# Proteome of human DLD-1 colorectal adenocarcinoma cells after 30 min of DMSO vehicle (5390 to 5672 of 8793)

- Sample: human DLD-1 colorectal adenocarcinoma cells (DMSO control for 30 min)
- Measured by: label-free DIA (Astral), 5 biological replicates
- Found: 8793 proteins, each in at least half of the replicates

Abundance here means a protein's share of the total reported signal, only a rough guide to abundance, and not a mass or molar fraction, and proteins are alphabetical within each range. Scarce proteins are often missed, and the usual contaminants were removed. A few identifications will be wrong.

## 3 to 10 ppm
symbol,protein_name
ABAT,"4-aminobutyrate aminotransferase, mitochondrial"
ABL1,Tyrosine-protein kinase ABL1
ACOT8,Acyl-coenzyme A thioesterase 8
ACP6,Lysophosphatidic acid phosphatase type 6
AGPAT1,1-acyl-sn-glycerol-3-phosphate acyltransferase alpha
AHDC1,Transcription factor Gibbin
ALAD,Delta-aminolevulinic acid dehydratase
ALKBH3,Alpha-ketoglutarate-dependent dioxygenase alkB homolog 3
AMOTL2,Angiomotin-like protein 2
ANKRD50,Ankyrin repeat domain-containing protein 50
APC,Adenomatous polyposis coli protein
ARF3,ADP-ribosylation factor 3
ARHGAP18,Rho GTPase-activating protein 18
ARL8A,ADP-ribosylation factor-like protein 8A
ARMC9,LisH domain-containing protein ARMC9
ARMH3,Armadillo-like helical domain-containing protein 3
ARSB,Arylsulfatase B
ASRGL1,Isoaspartyl peptidase/L-asparaginase
ATG12,Ubiquitin-like protein ATG12
ATG13,Autophagy-related protein 13
ATG2B,Autophagy-related protein 2 homolog B
ATM,Serine-protein kinase ATM
ATP11C,Phospholipid-transporting ATPase IG
ATP2B2,Plasma membrane calcium-transporting ATPase 2
AURKAIP1,Small ribosomal subunit protein mS38
B3GAT3,Galactosylgalactosylxylosylprotein 3-beta-glucuronosyltransferase 3
BAK1,Bcl-2 homologous antagonist/killer
BANP,Protein BANP
BBX,HMG box transcription factor BBX
BCL7A,B-cell CLL/lymphoma 7 protein family member A
BCL7B,B-cell CLL/lymphoma 7 protein family member B
BIN3,Bridging integrator 3
BLOC1S3,Biogenesis of lysosome-related organelles complex 1 subunit 3
BOD1L1,Biorientation of chromosomes in cell division protein 1-like 1
BRAF,Serine/threonine-protein kinase B-raf
C2orf69,Mitochondrial protein C2orf69
C6orf47,Uncharacterized protein C6orf47
CAMK1D,Calcium/calmodulin-dependent protein kinase type 1D
CAMKK2,Calcium/calmodulin-dependent protein kinase kinase 2
CDC20,Cell division cycle protein 20 homolog
CDC6,Cell division control protein 6 homolog
CDCA3,Cell division cycle-associated protein 3
CDK11B,Cyclin-dependent kinase 11B
CDKAL1,Threonylcarbamoyladenosine tRNA methylthiotransferase
CELF2,CUGBP Elav-like family member 2
CENPC,Centromere protein C
CENPK,Centromere protein K
CEP85,Centrosomal protein of 85 kDa
CHM,Rab proteins geranylgeranyltransferase component A 1
CHST14,Carbohydrate sulfotransferase 14
CHURC1,Protein Churchill
CIT,Citron Rho-interacting kinase
CLASRP,CLK4-associating serine/arginine rich protein
CLN5,Bis(monoacylglycero)phosphate synthase CLN5
CNTNAP1,Contactin-associated protein 1
COIL,Coilin
COQ3,"Ubiquinone biosynthesis O-methyltransferase, mitochondrial"
COQ5,"2-methoxy-6-polyprenyl-1,4-benzoquinol methylase, mitochondrial"
COQ6,"Ubiquinone biosynthesis monooxygenase COQ6, mitochondrial"
CRIM1,Cysteine-rich motor neuron 1 protein
CRYBG1,Beta/gamma crystallin domain-containing protein 1
CRYL1,Lambda-crystallin homolog
CUEDC2,CUE domain-containing protein 2
CXXC1,CXXC-type zinc finger protein 1
CYP2U1,Cytochrome P450 2U1
CYP4V2,Cytochrome P450 4V2
DALRD3,DALR anticodon-binding domain-containing protein 3
DAPK3,Death-associated protein kinase 3
DDA1,DET1- and DDB1-associated protein 1
DHX32,Putative pre-mRNA-splicing factor ATP-dependent RNA helicase DHX32
DIS3L,DIS3-like exonuclease 1
DNAAF2,Protein kintoun
DNAJB14,DnaJ homolog subfamily B member 14
DNLZ,DNL-type zinc finger protein
DPH6,Diphthine--ammonia ligase
DPY19L1,Protein C-mannosyl-transferase DPY19L1
E2F4,Transcription factor E2F4
EIF4ENIF1,Eukaryotic translation initiation factor 4E transporter
ELMO3,Engulfment and cell motility protein 3
ENPP1,Ectonucleotide pyrophosphatase/phosphodiesterase family member 1
EP300,Histone acetyltransferase p300
EP400,E1A-binding protein p400
ESRRA,Steroid hormone receptor ERR1
EXT2,Exostosin-2
FAM20B,Glycosaminoglycan xylosylkinase
FAM83D,Protein FAM83D
FAR2,Fatty acyl-CoA reductase 2
FGD4,"FYVE, RhoGEF and PH domain-containing protein 4"
FILIP1,Filamin-A-interacting protein 1
FLVCR1,Choline/ethanolamine transporter FLVCR1
FMNL2,Formin-like protein 2
FOSL1,Fos-related antigen 1
GABARAPL1,Gamma-aminobutyric acid receptor-associated protein-like 1
GALNT1,Polypeptide N-acetylgalactosaminyltransferase 1
GDPGP1,GDP-D-glucose phosphorylase 1
GLMP,Glycosylated lysosomal membrane protein
GMPR,GMP reductase 1
GOLGA1,Golgin subfamily A member 1
GORAB,RAB6-interacting golgin
GPN3,GPN-loop GTPase 3
GPR107,Protein GPR107
GPR108,Protein GPR108
GPR89A/GPR89B,Golgi pH regulator A
GRB10,Growth factor receptor-bound protein 10
HARS2,"Histidine--tRNA ligase, mitochondrial"
HMMR,Hyaluronan mediated motility receptor
ICA1,Islet cell autoantigen 1
IFIT3,Interferon-induced protein with tetratricopeptide repeats 3
IFNGR1,Interferon gamma receptor 1
IFT172,Intraflagellar transport protein 172 homolog
ING3,Inhibitor of growth protein 3
INTS10,Integrator complex subunit 10
INTS6,Integrator complex subunit 6
INTS8,Integrator complex subunit 8
IP6K1,Inositol hexakisphosphate kinase 1
IPO13,Importin-13
IQSEC1,IQ motif and SEC7 domain-containing protein 1
IRAK1,Interleukin-1 receptor-associated kinase 1
ISG20L2,Interferon-stimulated 20 kDa exonuclease-like 2
ITSN2,Intersectin-2
JAK1,Tyrosine-protein kinase JAK1
JMJD1C,Probable JmjC domain-containing histone demethylation protein 2C
KAT2A,Histone acetyltransferase KAT2A
KAT8,Histone acetyltransferase KAT8
KATNB1,Katanin p80 WD40 repeat-containing subunit B1
KCNK1,Potassium channel subfamily K member 1
KIF20B,Kinesin-like protein KIF20B
KIN,DNA/RNA-binding protein KIN17
KLHDC10,Kelch domain-containing protein 10
KYAT1,Kynurenine--oxoglutarate transaminase 1
LEF1,Lymphoid enhancer-binding factor 1
LRCH3,DISP complex protein LRCH3
LRRC8D,Volume-regulated anion channel subunit LRRC8D
LYRM2,LYR motif-containing protein 2
MAFG,Transcription factor MafG
MANBA,Beta-mannosidase
MAPK9,Mitogen-activated protein kinase 9
MAPT,Microtubule-associated protein tau
MBP,Myelin basic protein
MELK,Maternal embryonic leucine zipper kinase
MEN1,Menin
METTL15,12S rRNA N(4)-cytidine methyltransferase METTL15
MFN1,Mitofusin-1
MICA,MHC class I polypeptide-related sequence A
MICALL1,MICAL-like protein 1
MIGA1,Mitoguardin 1
MIGA2,Mitoguardin 2
MMP14,Matrix metalloproteinase-14
MROH1,Maestro heat-like repeat-containing protein family member 1
MTMR12,Myotubularin-related protein 12
MTMR14,"Phosphatidylinositol-3,5-bisphosphate 3-phosphatase MTMR14"
MTMR2,"Phosphatidylinositol-3,5-bisphosphate 3-phosphatase MTMR2"
MYO10,Unconventional myosin-X
NBAS,NBAS subunit of NRZ tethering complex
NCAPH2,Condensin-2 complex subunit H2
NDRG2,Protein NDRG2
NFIA,Nuclear factor 1 A-type
NFIB,Nuclear factor 1 B-type
NGLY1,Peptide-N(4)-(N-acetyl-beta-glucosaminyl)asparagine amidase
NINJ1,Ninjurin-1
NKTR,NK-tumor recognition protein
NMT2,Glycylpeptide N-tetradecanoyltransferase 2
NRDE2,Nuclear exosome regulator NRDE2
NSD3,Histone-lysine N-methyltransferase NSD3
NUDT14,Uridine diphosphate glucose pyrophosphatase NUDT14
NUF2,Kinetochore protein Nuf2
ORC3,Origin recognition complex subunit 3
OTUD7B,OTU domain-containing protein 7B
OXR1,Oxidation resistance protein 1
PAK4,Serine/threonine-protein kinase PAK 4
PATZ1,"POZ-, AT hook-, and zinc finger-containing protein 1"
PCDH1,Protocadherin-1
PECR,Peroxisomal trans-2-enoyl-CoA reductase
PGS1,"CDP-diacylglycerol--glycerol-3-phosphate 3-phosphatidyltransferase, mitochondrial"
PHF23,PHD finger protein 23
PHLDB1,Pleckstrin homology-like domain family B member 1
PIGO,"GPI ethanolamine phosphate transferase 3, catalytic subunit"
PIK3R1,Phosphatidylinositol 3-kinase regulatory subunit alpha
PIMREG,Protein PIMREG
PIP4P2,"Type 2 phosphatidylinositol 4,5-bisphosphate 4-phosphatase"
PITX2,Pituitary homeobox 2
PLEKHF2,Pleckstrin homology domain-containing family F member 2
PMS1,PMS1 protein homolog 1
PNISR,Arginine/serine-rich protein PNISR
POMGNT2,"Protein O-linked-mannose beta-1,4-N-acetylglucosaminyltransferase 2"
PPCDC,Phosphopantothenoylcysteine decarboxylase
PPFIBP2,Liprin-beta-2
PPIP5K1,Inositol hexakisphosphate and diphosphoinositol-pentakisphosphate kinase 1
PPP1R12C,Protein phosphatase 1 regulatory subunit 12C
PPP1R18,Phostensin
PRKCD,Protein kinase C delta type
PRKCZ,Protein kinase C zeta type
PRMT9,Protein arginine N-methyltransferase 9
PTPMT1,Phosphatidylglycerophosphatase and protein-tyrosine phosphatase 1
PTPN14,Tyrosine-protein phosphatase non-receptor type 14
PUDP,Pseudouridine-5'-phosphatase
PYGO2,Pygopus homolog 2
PYURF,"Protein preY, mitochondrial"
QSER1,Glutamine and serine-rich protein 1
QSOX1,Sulfhydryl oxidase 1
RAB4B,Ras-related protein Rab-4B
RAD51C,DNA repair protein RAD51 homolog 3
RANBP6,Ran-binding protein 6
RASSF7,Ras association domain-containing protein 7
RETREG2,Reticulophagy regulator 2
RFX1,MHC class II regulatory factor RFX1
RIOK2,Serine/threonine-protein kinase RIO2
RNASEL,2-5A-dependent ribonuclease
RND3,Rho-related GTP-binding protein RhoE
RPUSD3,Mitochondrial mRNA pseudouridine synthase RPUSD3
RTEL1,Regulator of telomere elongation helicase 1
RUFY2,RUN and FYVE domain-containing protein 2
SAMD4B,Protein Smaug homolog 2
SCFD2,Sec1 family domain-containing protein 2
SESN2,Sestrin-2
SETD1A,Histone-lysine N-methyltransferase SETD1A
SETD2,Histone-lysine N-methyltransferase SETD2
SFXN2,Sideroflexin-2
SH2D3A,SH2 domain-containing protein 3A
SHROOM2,Protein Shroom2
SIX4,Homeobox protein SIX4
SKA3,Spindle and kinetochore-associated protein 3
SLC20A2,Sodium-dependent phosphate transporter 2
SLC27A1,Long-chain fatty acid transport protein 1
SLC27A5,Long-chain fatty acid transport protein 5
SLC5A6,Sodium-dependent multivitamin transporter
SMAD1,Mothers against decapentaplegic homolog 1
SNCG,Gamma-synuclein
SNX18,Sorting nexin-18
SNX24,Sorting nexin-24
SPATS2,Spermatogenesis-associated serine-rich protein 2
SPTY2D1,Protein SPT2 homolog
SRCAP,Helicase SRCAP
SS18L1,Calcium-responsive transactivator
STARD7,"StAR-related lipid transfer protein 7, mitochondrial"
STIM2,Stromal interaction molecule 2
STK11,Serine/threonine-protein kinase STK11
SUMF1,Formylglycine-generating enzyme
SUPT7L,STAGA complex 65 subunit gamma
TADA3,Transcriptional adapter 3
TAF8,Transcription initiation factor TFIID subunit 8
TAOK3,Serine/threonine-protein kinase TAO3
TARS3,"Threonine--tRNA ligase 2, cytoplasmic"
TBPL1,TATA box-binding protein-like 1
TDP2,Tyrosyl-DNA phosphodiesterase 2
TDRKH,Tudor and KH domain-containing protein
TEAD1,Transcriptional enhancer factor TEF-1
TEAD3,Transcriptional enhancer factor TEF-5
TGFBR1,TGF-beta receptor type-1
TGS1,Trimethylguanosine synthase
TIMM10B,Mitochondrial import inner membrane translocase subunit Tim10 B
TLE5,TLE family member 5
TMEM127,Transmembrane protein 127
TMEM135,Transmembrane protein 135
TMEM19,Transmembrane protein 19
TMEM87B,Transmembrane protein 87B
TMEM9,Proton-transporting V-type ATPase complex assembly regulator TMEM9
TMOD2,Tropomodulin-2
TNK1,Non-receptor tyrosine-protein kinase TNK1
TOP3A,DNA topoisomerase 3-alpha
TP53,Cellular tumor antigen p53
TRAPPC11,Trafficking protein particle complex subunit 11
TRAPPC2L,Trafficking protein particle complex subunit 2-like protein
TRIM27,Zinc finger protein RFP
TRIM47,E3 ubiquitin-protein ligase TRIM47
TUT1,Speckle targeted PIP5K1A-regulated poly(A) polymerase
TYSND1,Peroxisomal leader peptide-processing protease
ULK3,Serine/threonine-protein kinase ULK3
URGCP,Up-regulator of cell proliferation
USE1,Vesicle transport protein USE1
USF1,Upstream stimulatory factor 1
UTP23,rRNA-processing protein UTP23 homolog
VEZF1,Vascular endothelial zinc finger 1
WDR76,WD repeat-containing protein 76
XXYLT1,Xyloside xylosyltransferase 1
XYLB,Xylulose kinase
ZBTB7B,Zinc finger and BTB domain-containing protein 7B
ZER1,Protein zer-1 homolog
ZFYVE21,Zinc finger FYVE domain-containing protein 21
ZNF280C,Zinc finger protein 280C
ZNF644,Zinc finger protein 644
ZNF703,Zinc finger protein 703
ZWILCH,Protein zwilch homolog